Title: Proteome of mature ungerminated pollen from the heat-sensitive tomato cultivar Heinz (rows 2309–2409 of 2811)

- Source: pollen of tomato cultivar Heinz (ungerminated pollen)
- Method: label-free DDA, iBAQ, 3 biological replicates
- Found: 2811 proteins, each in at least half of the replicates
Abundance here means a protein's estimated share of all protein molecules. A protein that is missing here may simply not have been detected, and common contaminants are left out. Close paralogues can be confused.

T459_26396 (Solyc10g081150.3.1 COP9 signalosome complex subunit 2 (AHRD V3.3 *** A0A2G2YNH5_CAPAN)) from Capsicum annuum: 6.3 ppm, found in 2 of 3; MA16_Dca006385 (Solyc10g012160.3.1 Methyltransferase (AHRD V3.3 *** A0A2I0X7P3_9ASPA)) from Dendrobium catenatum: 6.3 ppm, found in 2 of 3; CTI12_AA135660 (Solyc12g042570.2.1 Protein phosphatase 2C family protein (AHRD V3.3 *** A0A2U1P9P3_ARTAN)) from Artemisia annua: 6.3 ppm, found in 2 of 3; Solyc04g081400.3.1plastidichexokinase (Solyc04g081400.3.1 plastidic hexokinase): 6.3 ppm, found in 2 of 3; Q9LZE4 (Solyc09g008310.3.1 Phosphoadenosine phosphosulfate (PAPS) reductase family protein (AHRD V3.3 *** Q9LZE4_ARATH)): 6.3 ppm, found in 2 of 3; T459_30316 (Solyc04g053120.3.1 4-alpha-glucanotransferase (AHRD V3.3 *** A0A1U8EWW1_CAPAN)) from Capsicum annuum: 6.3 ppm; FLK (Solyc01g097010.3.1 RNA-binding KH domain-containing protein (AHRD V3.3 *** A0A1I9LM90_ARATH)) from Arabidopsis thaliana: 6.3 ppm, found in 2 of 3; Solyc09g015930.3.1RNAhelicaseDEAD28 (Solyc09g015930.3.1 RNA helicase DEAD28): 6.2 ppm, found in 2 of 3; T459_03567 (Solyc04g049490.3.1 Vacuolar protein sorting-associated protein 53 A (AHRD V3.3 *** A0A2G3AN71_CAPAN)) from Capsicum annuum: 6.2 ppm, found in 2 of 3; ALDH11A3 (Solyc07g005390.3.1 Aldehyde dehydrogenase 11A3 (AHRD V3.3 *** A0A2H1ZE23_ARATH)) from Arabidopsis thaliana: 6.2 ppm, found in 2 of 3; T459_18994 (Solyc07g007380.4.1 Protein OS-9-like protein (AHRD V3.3 *** A0A2G2Z0D3_CAPAN)) from Capsicum annuum: 6.2 ppm, found in 2 of 3; T459_16904 (Solyc06g060600.3.1 Trehalose 6-phosphate phosphatase (AHRD V3.3 *** A0A1U8H254_CAPAN)) from Capsicum annuum: 6.2 ppm, found in 2 of 3; BVC80_9083g15 (Solyc05g012590.4.1 Ankyrin repeat (AHRD V3.3 *** A0A200PR78_9MAGN)) from Macleaya cordata: 6.2 ppm, found in 2 of 3.
Solyc01g108250.3.1DEM2 (Solyc01g108250.3.1 DEM2): 6.2 ppm, found in 2 of 3; BVC80_9099g124 (Solyc09g090660.3.1 WD40 repeat (AHRD V3.3 *** A0A200PVU9_9MAGN)) from Macleaya cordata: 6.2 ppm, found in 2 of 3; T459_06807 (Solyc02g089670.4.1 Protein trichome birefringence-like 19 (AHRD V3.3 *-* A0A2G3ABU1_CAPAN)) from Capsicum annuum: 6.2 ppm, found in 2 of 3; CQW23_15693 (Solyc07g056010.3.1 Conserved oligomeric Golgi complex subunit 4 (AHRD V3.3 *** A0A2G2WMR4_CAPBA)) from Capsicum baccatum: 6.2 ppm; Solyc01g087250.3.1carotenoidcleavagediox (Solyc01g087250.3.1 carotenoid cleavage dioxygenase 1A): 6.2 ppm, found in 2 of 3; CQW23_25823 (Solyc05g006910.4.1 AMP deaminase (AHRD V3.3 *** A0A2G2VM22_CAPBA)) from Capsicum baccatum: 6.2 ppm, found in 2 of 3; Q5F1U6 (Solyc11g011960.2.1 UTP--glucose-1-phosphate uridylyltransferase (AHRD V3.3 *** Q5F1U6_SOLTU)) from Solanum lycopersicum: 6.1 ppm; pntp201 (Solyc01g005510.3.1 L-ascorbate oxidase homolog (AHRD V3.3 *** Q6UN75_TOBAC)) from Nicotiana tabacum: 6 ppm, found in 2 of 3; Solyc11g072460.2.1NEDD8-activatingenzyme (Solyc11g072460.2.1 NEDD8-activating enzyme .1): 6 ppm, found in 2 of 3; CQW23_15443 (Solyc06g069470.3.1 Glycerophosphodiester phosphodiesterase GDPD5 (AHRD V3.3 *** A0A2G2WM22_CAPBA)) from Capsicum baccatum: 6 ppm, found in 2 of 3; A0A2G3AWX1 (Solyc01g100720.3.1 Importin subunit alpha (AHRD V3.3 *** A0A2G3AWX1_CAPCH)): 6 ppm, found in 2 of 3; T459_13704 (Solyc04g015160.3.1 C2 and GRAM domain-containing protein (AHRD V3.3 *** A0A2G2ZFB6_CAPAN)) from Capsicum annuum: 6 ppm, found in 2 of 3; LOC109011757 (Solyc04g071320.5.1 ubiquitin carboxyl-terminal hydrolase FAM188A-like (AHRD V3.11 *** tr) from Juglans regia: 5.9 ppm, found in 2 of 3.
T459_06743 (Solyc02g089150.5.1 PI-PLC X domain-containing protein (AHRD V3.11 *** tr) from Capsicum annuum: 5.9 ppm, found in 2 of 3; T459_05395 (Solyc02g072105.1.1 Dihydroorotase (AHRD V3.3 *** A0A1U8FT91_CAPAN)) from Capsicum annuum: 5.9 ppm, found in 2 of 3; CTI12_AA238480 (Solyc03g059310.3.1 Transducin/WD40 repeat-like superfamily protein (AHRD V3.3 *** A0A2U1N2N2_ARTAN)) from Artemisia annua: 5.9 ppm, found in 2 of 3; E5GC37 (Solyc12g098930.3.1 Mitochondrial pyruvate dehydrogenase kinase (AHRD V3.3 *** E5GC37_CUCME)) from Cucumis melo: 5.9 ppm, found in 2 of 3; ACCase-A (Solyc12g056940.2.1 Acetyl CoA carboxylase (AHRD V3.3 *** Q42793_SOYBN)) from Glycine max: 5.8 ppm, found in 2 of 3; T459_26610 (Solyc10g079110.2.1 1-acyl-sn-glycerol-3-phosphate acyltransferase 2 (AHRD V3.3 *** A0A2G2YP29_CAPAN)) from Capsicum annuum: 5.8 ppm, found in 2 of 3; T459_16507 (Solyc06g051310.3.1 Clathrin heavy chain (AHRD V3.3 *** A0A1U8F1S0_CAPAN)) from Capsicum annuum: 5.8 ppm, found in 2 of 3; T459_04614 (Solyc02g065080.4.1 Phosphoglycerate mutase-like protein 4 (AHRD V3.11 *** tr) from Capsicum annuum: 5.8 ppm, found in 2 of 3; CQW23_28853 (Solyc12g088990.2.1 Exocyst complex component SEC3A (AHRD V3.3 *** A0A2G2VHQ3_CAPBA)) from Capsicum baccatum: 5.8 ppm, found in 2 of 3; T459_23590 (Solyc09g064850.3.1 Glutathione peroxidase (AHRD V3.3 *** A0A1U8EDD2_CAPAN)) from Capsicum annuum: 5.8 ppm, found in 2 of 3; A0A2G3CDQ9 (Solyc04g015270.3.1 Hexosyltransferase (AHRD V3.3 *** A0A2G3CDQ9_CAPCH)): 5.8 ppm; CTI12_AA243350 (Solyc04g072240.3.1 Oxidoreductase (AHRD V3.3 *** A0A2U1NRZ1_ARTAN)) from Artemisia annua: 5.8 ppm, found in 2 of 3; A0A2G3DAS5 (Solyc08g081820.5.1 Cation/H(+) antiporter 19 (AHRD V3.11 *** tr): 5.8 ppm, found in 2 of 3.
A0A2G2WN11 (Solyc06g083070.3.1 Fimbrin-2 (AHRD V3.3 *** A0A2G2WN11_CAPBA)) from Capsicum baccatum: 5.8 ppm, found in 2 of 3; A0A1U8G491 (Solyc09g092530.4.1 Protein TIC 22-like, chloroplastic (AHRD V3.3 *** A0A1U8G491_CAPAN)) from Capsicum annuum: 5.7 ppm, found in 2 of 3; Solyc04g015400.3.1GDSLesterase/lipase(AH (Solyc04g015400.3.1 GDSL esterase/lipase (AHRD V3.3 *** AT1G11320.1)): 5.7 ppm; TorRG33x02_194530 (Solyc04g076290.3.1 O-fucosyltransferase (AHRD V3.3 *** A0A2P5EGU4_TREOI)) from Trema orientale: 5.7 ppm, found in 2 of 3; Solyc06g082830.3.1hypotheticalprotein(AH (Solyc06g082830.3.1 hypothetical protein (AHRD V3.3 *** AT3G07580.1)): 5.7 ppm, found in 2 of 3; Solyc02g085640.4.1Xaa-Proaminopeptidase1 (Solyc02g085640.4.1 Xaa-Pro aminopeptidase 1): 5.7 ppm, found in 2 of 3; A0A1U8EFN6 (Solyc10g076800.2.1 GDP-Man:Man(3)GlcNAc(2)-PP-Dol alpha-1,2-mannosyltransferase (AHRD V3.3 *** A0A1U8EFN6_CAPAN)) from Capsicum annuum: 5.7 ppm, found in 2 of 3; CTI12_AA019340 (Solyc02g043860.3.1 Insulinase (Peptidase family M16) family protein (AHRD V3.3 *** A0A2U1QK83_ARTAN)) from Artemisia annua: 5.7 ppm, found in 2 of 3; A0A2G3AVA8 (Solyc12g098670.3.1 Signal peptide peptidase-like 3 (AHRD V3.3 *** A0A2G3AVA8_CAPCH)): 5.7 ppm, found in 2 of 3; CTI12_AA336210 (Solyc01g068160.4.1 Pyridoxal phosphate (PLP)-dependent transferases superfamily protein (AHRD V3.3 *** A0A2U1MVH0_ARTAN)) from Artemisia annua: 5.6 ppm, found in 2 of 3; Y958_03370 (Solyc06g083990.3.1 Iron-sulfur cluster carrier protein (AHRD V3.3 *** A0A248JTD7_9PROT)) from Nitrospirillum viridazoti: 5.6 ppm, found in 2 of 3; Solyc05g056350.3.1cleftlipandpalatetrans (Solyc05g056350.3.1 cleft lip and palate transmembrane protein.1): 5.6 ppm, found in 2 of 3; I6WZC5 (Solyc06g073960.4.1 Serine/threonine-protein phosphatase (AHRD V3.3 *** I6WZC5_SOLTU)) from Solanum lycopersicum: 5.6 ppm, found in 2 of 3.
T459_21578 (Solyc08g021920.4.1 DnaJ-like protein subfamily C GRV2 (AHRD V3.3 *** A0A2G2YXE7_CAPAN)) from Capsicum annuum: 5.6 ppm; BVC80_1827g11 (Solyc08g079470.3.1 Glycine cleavage T-protein (AHRD V3.3 *** A0A200QAZ4_9MAGN)) from Macleaya cordata: 5.6 ppm, found in 2 of 3; CTI12_AA190340 (Solyc11g020850.3.1 Zein-binding domain-containing protein (AHRD V3.3 *** A0A2U1P5H2_ARTAN)) from Artemisia annua: 5.6 ppm, found in 2 of 3; Solyc07g040750.2.1RNAhelicaseDEAD21 (Solyc07g040750.2.1 RNA helicase DEAD21): 5.6 ppm; T459_33105 (Solyc01g100840.3.1 Trafficking protein particle complex subunit 4 (AHRD V3.3 *** A0A1U8GQD3_CAPAN)) from Capsicum annuum: 5.6 ppm, found in 2 of 3; B9S0A7 (Solyc10g085830.2.1 O-methyltransferase, putative (AHRD V3.3 *** B9S0A7_RICCO)) from Ricinus communis: 5.5 ppm, found in 2 of 3; T459_14690 (Solyc04g047770.3.1 VHS domain-containing protein (AHRD V3.3 *** A0A2G2ZIB2_CAPAN)) from Capsicum annuum: 5.5 ppm, found in 2 of 3; Solyc05g026080.4.1glycine-richprotein(AH (Solyc05g026080.4.1 glycine-rich protein (AHRD V3.3 *** AT4G32920.3)): 5.5 ppm, found in 2 of 3; A4A49_08772 (Solyc10g044740.2.1 Aspartic proteinase-like protein 2 (AHRD V3.3 *** A0A1J6HZG4_NICAT)) from Nicotiana attenuata: 5.5 ppm, found in 2 of 3; T459_28540 (Solyc11g068640.2.1 Protein TPLATE (AHRD V3.3 *** A0A1U8EJ68_CAPAN)) from Capsicum annuum: 5.5 ppm, found in 2 of 3; A0A2G2XTA5 (Solyc01g090940.3.1 Phosphatidate cytidylyltransferase (AHRD V3.3 *** A0A2G2XTA5_CAPBA),Pfam:PF01148) from Capsicum baccatum: 5.5 ppm, found in 2 of 3; FisN_7Hh302 (Solyc07g063040.3.1 Methylthioribulose-1-phosphate dehydratase (AHRD V3.3 *** A0A1Z5KSY2_FISSO)) from Fistulifera solaris: 5.5 ppm, found in 2 of 3; Shy3280Sca004_111 (Solyc11g042990.2.1 Kinase protein (AHRD V3.3 *** A0A2R4QNE4_9POAL)) from Saccharum hybrid: 5.5 ppm, found in 2 of 3.
CQW23_28956 (Solyc12g095930.2.1 Serine hydroxymethyltransferase (AHRD V3.3 *** A0A2G2VI47_CAPBA)) from Capsicum baccatum: 5.5 ppm, found in 2 of 3; CQW23_07019 (Solyc05g051970.5.1 Alpha-ketoglutarate-dependent dioxygenase alkB-like protein 2 (AHRD V3.11 *** tr) from Capsicum baccatum: 5.5 ppm; BVC80_123g7 (Solyc12g021170.2.1 Electron transfer flavoprotein-ubiquinone oxidoreductase (AHRD V3.3 *** A0A200QEC5_9MAGN)) from Macleaya cordata: 5.5 ppm, found in 2 of 3; LOC109011922 (Solyc10g078950.2.1 carbon catabolite repressor protein 4 homolog 1-like (AHRD V3.3 *** A0A2I4GY99_9ROSI)) from Juglans regia: 5.5 ppm, found in 2 of 3; Solyc09g065190.3.1RanGTPase-activatingpr (Solyc09g065190.3.1 Ran GTPase-activating protein.1): 5.5 ppm, found in 2 of 3; A0A2G3CUT5 (Solyc12g014400.3.1 Cell differentiation protein RCD1-like protein (AHRD V3.3 *** A0A2G3CUT5_CAPCH),Pfam:PF04078): 5.4 ppm, found in 2 of 3; CTI12_AA010620 (Solyc08g082290.4.1 Membrane insertase (AHRD V3.3 *** A0A2U1QMK8_ARTAN)) from Artemisia annua: 5.4 ppm, found in 2 of 3; Solyc08g041710.3.1envelopeglycoproteinB( (Solyc08g041710.3.1 envelope glycoprotein B (AHRD V3.3 *** AT1G80540.1)): 5.4 ppm, found in 2 of 3; BVC80_1543g221 (Solyc01g079450.3.1 Peptidase S9 (AHRD V3.3 *** A0A200R223_9MAGN)) from Macleaya cordata: 5.4 ppm, found in 2 of 3; CTI12_AA138570 (Solyc01g096450.5.1 Eukaryotic aspartyl protease family protein (AHRD V3.11 *** tr) from Artemisia annua: 5.4 ppm, found in 2 of 3; A0A2G3CG15 (Solyc05g051400.5.1 Mitochondrial uncoupling protein 6 (AHRD V3.11 *** tr): 5.4 ppm, found in 2 of 3; T459_30263 (Solyc04g054890.3.1 Acyl-coenzyme A oxidase (AHRD V3.3 *** A0A1U8F2S5_CAPAN)) from Capsicum annuum: 5.4 ppm, found in 2 of 3; Solyc01g091160.4.1arginase1 (Solyc01g091160.4.1 arginase 1): 5.4 ppm, found in 2 of 3.
CQW23_11505 (Solyc03g121950.3.1 Polyadenylate-binding protein-interacting protein 3 (AHRD V3.3 *** A0A2G2WPZ4_CAPBA)) from Capsicum baccatum: 5.4 ppm; T459_34105 (Solyc01g099690.3.1 ATP-dependent Clp protease proteolytic subunit (AHRD V3.3 *** A0A1U8E4F5_CAPAN)) from Capsicum annuum: 5.4 ppm, found in 2 of 3; Solyc01g009030.5.1dgd1suppressor1Chr5:39: 5.3 ppm, found in 2 of 3; M569_11869 (Solyc12g036810.3.1 Kinesin-like protein (AHRD V3.3 *** S8DSZ5_9LAMI)) from Genlisea aurea: 5.3 ppm, found in 2 of 3; T459_20785 (Solyc11g013460.2.1 Dephospho-CoA kinase (AHRD V3.3 *** A0A1U8FC11_CAPAN)) from Capsicum annuum: 5.3 ppm, found in 2 of 3; A0A200QSW1 (Solyc01g101000.3.1 Protein kinase domain (AHRD V3.3 *** A0A200QSW1_9MAGN)) from Macleaya cordata: 5.3 ppm, found in 2 of 3; Solyc09g016940.4.1binderofUS.1 (Solyc09g016940.4.1 binder of US.1): 5.3 ppm, found in 2 of 3; A0A2G2Z288 (Solyc06g009220.4.1 Isoamylase 3, chloroplastic (AHRD V3.3 *** A0A2G2Z288_CAPAN)) from Capsicum annuum: 5.3 ppm, found in 2 of 3; Solyc08g005060.3.1cobaltionbindingprotei (Solyc08g005060.3.1 cobalt ion binding protein (AHRD V3.3 *** AT1G71310.2)): 5.3 ppm, found in 2 of 3; Solyc03g096920.3.1Exportin.1 (Solyc03g096920.3.1 Exportin.1): 5.3 ppm; A0A2G2ZVT8 (Solyc03g122230.2.1 pollen receptor-like kinase 3 (AHRD V3.3 *** A0A2G2ZVT8_CAPAN)): 5.2 ppm, found in 2 of 3; A0A2G3B4I9 (Solyc12g094520.2.1 4-coumarate--CoA ligase-like 4 (AHRD V3.3 *** A0A2G3B4I9_CAPCH)): 5.2 ppm, found in 2 of 3; MpRAB5 (Solyc02g036450.3.1 RAB GTPase (AHRD V3.3 *** A0A0P0YPT5_MARPO)) from Marchantia polymorpha: 5.2 ppm, found in 2 of 3.
T459_31380 (Solyc12g099410.2.1 Pectinesterase (AHRD V3.3 *** A0A1U8F7L2_CAPAN)) from Capsicum annuum: 5.2 ppm, found in 2 of 3; Solyc06g072300.4.1Argonaute1 (Solyc06g072300.4.1 Argonaute 1): 5.2 ppm, found in 2 of 3; A0A0K9S3P1 (Solyc03g112910.3.1 Pantothenate kinase 2 (AHRD V3.3 *** A0A0K9S3P1_SPIOL)): 5.2 ppm, found in 2 of 3; CQW23_10601 (Solyc04g076620.4.1 E3 ubiquitin-protein ligase UPL2 (AHRD V3.3 *** A0A2G2X032_CAPBA)) from Capsicum baccatum: 5.2 ppm, found in 2 of 3; CQW23_21101 (Solyc09g009040.3.1 Delta(14)-sterol reductase (AHRD V3.3 *** A0A2G2VX21_CAPBA)) from Capsicum baccatum: 5.2 ppm, found in 2 of 3; L195_g004141 (Solyc07g008940.3.1 Core-2 i-branching beta-n-acetylglucosaminyltransferase family protein (AHRD V3.3 *** A0A2K3NX74_TRIPR)) from Trifolium pratense: 5.2 ppm, found in 2 of 3; At5g04610 (Solyc11g007820.1.1 S-adenosyl-L-methionine-dependent methyltransferases superfamily protein (AHRD V3.3 *** F4JWB9_ARATH)) from Arabidopsis thaliana: 5.2 ppm, found in 2 of 3; LOC112295532 (Solyc02g067370.4.1 Nucleosome assembly protein family (AHRD V3.3 *** A9RDK1_PHYPA)) from Physcomitrium patens: 5.2 ppm, found in 2 of 3; MP_TR18654_c0_g1_i1_g.53203 (Solyc07g041870.3.1 Tubulin--tyrosine ligase-like protein 12 (AHRD V3.3 *** A0A1J3IML6_NOCCA)) from Noccaea caerulescens: 5.1 ppm, found in 2 of 3; CQW23_18031 (Solyc07g065320.4.1 ABC transporter C family member 3 (AHRD V3.3 *** A0A2G2WFH5_CAPBA)) from Capsicum baccatum: 5.1 ppm, found in 2 of 3.